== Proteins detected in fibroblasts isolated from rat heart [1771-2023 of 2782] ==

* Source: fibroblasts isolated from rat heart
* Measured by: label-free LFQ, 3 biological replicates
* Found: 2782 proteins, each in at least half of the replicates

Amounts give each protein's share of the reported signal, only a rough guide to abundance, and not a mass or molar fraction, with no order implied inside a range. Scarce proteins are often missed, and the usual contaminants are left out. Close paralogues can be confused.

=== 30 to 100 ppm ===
A0A0G2JY07; Aarsd1 (Alanyl-tRNA editing protein Aarsd1); Abcd3 (ATP-binding cassette sub-family D member 3); Acot7 (Cytosolic acyl coenzyme A thioester hydrolase); Acsl5 (Long-chain-fatty-acid--CoA ligase 5); Acss2 (Propionate--CoA ligase); Ahr (Aryl hydrocarbon receptor); Aldh4a1 (Delta-1-pyrroline-5-carboxylate dehydrogenase, mitochondrial); Amdhd2 (N-acetylglucosamine-6-phosphate deacetylase); Ank3 (Ankyrin-3); Ankfy1 (Rabankyrin-5); Antxr2 (Anthrax toxin receptor); Ap2s1 (AP-2 complex subunit sigma); Arhgef40 (Rho guanine nucleotide exchange factor 40); Armc10 (Armadillo repeat-containing protein 10); Armc6 (Armadillo repeat containing 6); Arpc5l (Actin-related protein 2/3 complex subunit 5-like protein).
Aspscr1 (ASPSCR1 tether for SLC2A4, UBX domain containing); Atp6v1d (V-type proton ATPase subunit D); Atxn2 (Ataxin 2); B2m (Beta-2-microglobulin); Bag1 (BAG family molecular chaperone regulator 1); Bag5 (BAG family molecular chaperone regulator 5); Bcam (Basal cell adhesion molecule); Bpnt2 (Golgi-resident adenosine 3',5'-bisphosphate 3'-phosphatase); C1qtnf5 (Complement C1q tumor necrosis factor-related protein 5); Calu; Cap2 (Adenylyl cyclase-associated protein 2); Cd9 (CD9 antigen); Cdk5 (Cyclin-dependent kinase 5); Cdk5rap3 (CDK5 regulatory subunit-associated protein 3); Chchd2; Chid1 (Chitinase domain-containing protein 1); Ciao2b (Cytosolic iron-sulfur assembly component 2B).
Cisd1 (CDGSH iron-sulfur domain-containing protein 1); Clic2 (Chloride intracellular channel protein 2); Clptm1l (Lipid scramblase CLPTM1L); Clpx (ATP-dependent clpX-like chaperone, mitochondrial); Col4a2 (Collagen type IV alpha 2 chain); Commd2 (COMM domain containing 2); Copg2 (Coatomer subunit gamma-2); Cp (Ceruloplasmin); Cpe (Carboxypeptidase E); Cpsf6 (Cleavage and polyadenylation specificity factor subunit 6); Csnk2a2 (Casein kinase II subunit alpha); Csnk2b (Casein kinase II subunit beta); Ctbp1 (C-terminal-binding protein 1); Cthrc1 (Collagen triple helix repeat-containing protein 1); Cybc1 (Cytochrome b-245 chaperone 1); Dap3 (Small ribosomal subunit protein mS29); Dctn3 (Dynactin 3-like 1).
Dhrs7 (Dehydrogenase/reductase 7); Diablo (Diablo IAP-binding mitochondrial protein); Dlg1 (Disks large homolog 1); Dnajc11; Dusp3 (Dual specificity protein phosphatase); Eif2b4 (Translation initiation factor eIF2B subunit delta); Eif4a3 (Eukaryotic initiation factor 4A-III); Epha2 (Receptor protein-tyrosine kinase); Erlec1 (Endoplasmic reticulum lectin); Ermp1 (Endoplasmic reticulum metallopeptidase 1); Exoc2 (Exocyst complex component 2); Fam136a (Protein FAM136A); Fam98a (Protein FAM98A); Fblim1 (Filamin binding LIM protein 1); Fen1 (Flap endonuclease 1); Filip1l (Filamin A interacting protein 1-like); Flad1.
Fmr1 (Fragile X messenger ribonucleoprotein 1); Gbe1 (1,4-alpha-glucan branching enzyme); Gclc (Glutamate--cysteine ligase catalytic subunit); Glb1 (Beta-galactosidase); Glrx5 (Glutaredoxin-related protein 5, mitochondrial); Gmpr (GMP reductase 1); Gnl1 (Guanine nucleotide-binding protein-like 1); Golga5 (Golgin subfamily A member 5); Gsta4 (Glutathione S-transferase alpha-4); Gstz1 (Maleylacetoacetate isomerase); Gtf2e2 (Transcription initiation factor IIE subunit beta); Hccs (Holocytochrome c-type synthase); Hectd1 (E3 ubiquitin-protein ligase); Hist1h2bl (Histone H2B type 1); Hnrnpa0 (Heterogeneous nuclear ribonucleoprotein A0); Hnrnpul1 (Heterogeneous nuclear ribonucleoprotein U-like 1); Hpcal1/Hpca (Hippocalcin-like protein 1).
Hsd17b11 (Estradiol 17-beta-dehydrogenase 11); Hypk; Ist1 (IST1 homolog); Itga8 (Integrin alpha-8); Itgb3 (Integrin beta-3); Jag1 (Protein jagged-1); Kif13b (Kinesin-like protein); Kirrel1 (Kin of IRRE-like protein 1); Lama2 (Laminin subunit alpha 2); Lamtor5 (Ragulator complex protein LAMTOR5); Laptm4a (Lysosomal-associated transmembrane protein 4A); Lbh; Lmod1 (Leiomodin-1); Lpcat3 (Lysophospholipid acyltransferase 5); Mapre2 (Microtubule-associated protein RP/EB family member 2); Mcm3 (DNA helicase); Metap1 (Methionine aminopeptidase 1).
Mgat1 (Alpha-1,3-mannosyl-glycoprotein 2-beta-N-acetylglucosaminyltransferase); Mgmt (Methylated-DNA--protein-cysteine methyltransferase); Mon2 (Protein MON2 homolog); Mpi (Mannose-6-phosphate isomerase); Mrpl10 (Large ribosomal subunit protein uL10m); Mrpl17 (Large ribosomal subunit protein bL17m); Mrps2 (Mitochondrial ribosomal protein S2); Mrps27 (Small ribosomal subunit protein mS27); Mt-nd4 (NADH-ubiquinone oxidoreductase chain 4); Mt-nd5 (NADH-ubiquinone oxidoreductase chain 5); Mxra7 (Matrix remodeling associated 7); Myh4 (Myosin-4); Myo1d (Unconventional myosin-Id); Myo5a (Unconventional myosin-Va); Ncaph (Condensin complex subunit 2); Ndufb11 (NADH dehydrogenase [ubiquinone] 1 beta subcomplex subunit 11, mitochondrial); Ndufb5 (NADH dehydrogenase [ubiquinone] 1 beta subcomplex subunit 5, mitochondrial).
Ndufc2 (NADH dehydrogenase [ubiquinone] 1 subunit C2); Ndufs6 (NADH dehydrogenase [ubiquinone] iron-sulfur protein 6, mitochondrial); Nherf1 (Na(+)/H(+) exchange regulatory cofactor NHE-RF1); Nhlrc3 (NHL repeat containing 3); Nono (Non-POU domain-containing octamer-binding protein); Npepl1 (Aminopeptidase-like 1); Nrbp1 (Nuclear receptor-binding protein); Nufip2 (Nuclear FMR1 interacting protein 2); Ogn (Mimecan); Olr1 (Oxidized low-density lipoprotein receptor 1); Oxa1l (OXA1L, mitochondrial inner membrane protein); Oxsr1 (Serine/threonine-protein kinase OSR1); P3h4 (Endoplasmic reticulum protein SC65); Parvb (Parvin, beta); Pccb; Pdcl3 (Phosducin-like protein 3); Pdhx (Dihydrolipoamide acetyltransferase component of pyruvate dehydrogenase complex).
Pfdn4 (Prefoldin subunit 4); Piezo1 (Piezo-type mechanosensitive ion channel component 1); Pmpcb (Mitochondrial-processing peptidase subunit beta); Poldip2 (Polymerase delta-interacting protein 2); Ppm1b (protein-serine/threonine phosphatase); Ppme1 (Protein phosphatase methylesterase 1); Ppp1r14a (Protein phosphatase 1 regulatory subunit 14A); Prpsap1 (Phosphoribosyl pyrophosphate synthase-associated protein 1); Psmg1 (Proteasome assembly chaperone 1); Ptgfrn (Prostaglandin F2 receptor negative regulator); Ptpn9 (Tyrosine-protein phosphatase non-receptor type 9); Qdpr (Dihydropteridine reductase); Qki (KH domain-containing RNA-binding protein QKI); Qsox2 (Sulfhydryl oxidase); Rab23 (Ras-related protein Rab-23); Rab5a (Ras-related protein Rab-5A); Rabgap1 (RAB GTPase activating protein 1).
Ranbp3 (RAN binding protein 3); Rbm39 (RNA-binding protein 39); Rilpl1 (RILP-like protein 1); Rmdn3 (Regulator of microtubule dynamics protein 3); Rpl32 (Large ribosomal subunit protein eL32); RT1-A2 (RT1 class I histocompatibility antigen, AA alpha chain); Rtn3 (Reticulon-3); Ruvbl2 (RuvB-like helicase); Rwdd1 (RWD domain-containing protein 1); Sardh (Sarcosine dehydrogenase, mitochondrial); Sarnp (SAP domain-containing ribonucleoprotein); Sdf2 (Stromal cell derived factor 2); Septin5 (Septin-5); Setd3 (Actin-histidine N-methyltransferase); Sf3a1 (Splicing factor 3A subunit 1); Sil1 (Nucleotide exchange factor SIL1); Slc2a3 (Solute carrier family 2, facilitated glucose transporter member 3).
Slc35f6 (Solute carrier family 35 member F6); Srrt; Ssrp1 (FACT complex subunit SSRP1); Stam2 (Signal transducing adapter molecule 2); Stat2 (Signal transducer and activator of transcription); Stau1 (Double-stranded RNA-binding protein Staufen homolog 1); Stx4 (Syntaxin-4); Tbcc (Tubulin folding cofactor C); Tcea1 (Transcription elongation factor A protein 1); Tgfb2 (Transforming growth factor beta-2 proprotein); Thy1 (Thy-1 membrane glycoprotein); Tmem33 (Transmembrane protein 33); Tmlhe (Trimethyllysine dioxygenase, mitochondrial); Tmx2 (Thioredoxin-related transmembrane protein 2); Tnfaip2 (Tumor necrosis factor alpha-induced protein 2); Tomm22 (Mitochondrial import receptor subunit TOM22 homolog); Tradd (Tumor necrosis factor receptor type 1-associated DEATH domain protein).
Trip12 (E3 ubiquitin-protein ligase TRIP12); Trmt1 (tRNA (guanine(26)-N(2))-dimethyltransferase); Tubg1 (Tubulin gamma-1 chain); Twf2 (Twinfilin actin-binding protein 2); Txndc12 (Thioredoxin domain-containing protein 12); Ubl4a (Ubiquitin-like protein 4A); Ufd1 (Ubiquitin recognition factor in ER-associated degradation protein 1); Unc45a (Protein unc-45 homolog A); Uprt; Usp47 (Ubiquitin carboxyl-terminal hydrolase); Vps11 (Vacuolar protein sorting-associated protein 11 homolog); Wdr26 (WD repeat-containing protein 26); Xpo5 (Exportin-5); Xpo7 (Exportin 7).

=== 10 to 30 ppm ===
Aak1 (AP2-associated protein kinase 1); Akap13 (A-kinase anchor protein 13); Araf (Serine/threonine-protein kinase A-Raf); Bdh1 (D-beta-hydroxybutyrate dehydrogenase, mitochondrial); Bub3 (BUB3 mitotic checkpoint protein); Camk1 (Calcium/calmodulin-dependent protein kinase type 1); Cc2d1b (Coiled-coil and C2 domain-containing protein 1B); Ccs (Copper chaperone for superoxide dismutase); Cdh11 (Cadherin 11); Clptm1; Cul4b (Cullin-4B); Diaph1 (Protein diaphanous homolog 1); Ehbp1 (EH domain binding protein 1); Erh (Enhancer of rudimentary homolog); Exoc8 (Exocyst complex component 8); Fads2 (Acyl-CoA 6-desaturase); Fah (Fumarylacetoacetase); Gcdh (Glutaryl-CoA dehydrogenase, mitochondrial); Gclm (Glutamate--cysteine ligase regulatory subunit); Gfus (GDP-L-fucose synthase); Grtp1; Hibch (3-hydroxyisobutyryl-CoA hydrolase, mitochondrial); Hnrnpll (Heterogeneous nuclear ribonucleoprotein L-like); Homer3 (Homer protein homolog 3).
Msrb3 (Peptide-methionine (R)-S-oxide reductase); Nae1; Ndufb7 (NADH dehydrogenase [ubiquinone] 1 beta subcomplex subunit 7); Nek7 (Serine/threonine-protein kinase Nek7); Nfu1 (NFU1 iron-sulfur cluster scaffold homolog, mitochondrial); Nhlrc2 (NHL repeat-containing protein 2); Os9 (Protein OS-9); Otud6b (ubiquitinyl hydrolase 1); Paip1 (Poly(A) binding protein interacting protein 1); Pcmt1 (Protein-L-isoaspartate(D-aspartate) O-methyltransferase); Pde4dip (Myomegalin); Pdia5 (Protein disulfide-isomerase A5); Prrc2a (Protein PRRC2A); Rap2b (Ras-related protein Rap-2b); Rpl35a (Large ribosomal subunit protein eL33); Rptor (Regulatory associated protein of MTOR, complex 1); Rraga/RragB (Ras-related GTP-binding protein A); Stat5b (Signal transducer and activator of transcription 5B); Tbc1d17; Tmed3 (Transmembrane emp24 domain-containing protein 3); Tmem120a (Transmembrane protein 120A); Tnnt2 (Troponin T, cardiac muscle); Tpbg (Trophoblast glycoprotein); Trappc8 (Trafficking protein particle complex subunit 8).
Trmt112 (Multifunctional methyltransferase subunit TRM112-like protein); Ube3a (HECT-type E3 ubiquitin transferase); Vcan (Versican core protein); Wbp2 (WW domain-binding protein 2).